# TCDM_03358 (Xaa-Pro dipeptidase) in Trypanosoma cruzi [V5B3T7]

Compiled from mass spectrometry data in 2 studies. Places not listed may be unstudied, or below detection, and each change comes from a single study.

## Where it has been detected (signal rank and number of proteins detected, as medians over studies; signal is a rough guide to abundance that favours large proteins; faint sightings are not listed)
  cultured cells | rank 420 of 3400 (2 studies, 210 to 620)
  cultured cells (Trypanosoma cruzi with Rattus norvegicus) | rank 490 of 3100 (1 study)

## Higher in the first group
  Trypanosoma cruzi Sylvio X10 amastigotes purified from infected H9-C2 cardiomyocyte cultures vs Trypanosoma cruzi Sylvio X10 epimastigotes from axenic culture; amastigotes vs epimastigotes: 1.3x (n=4)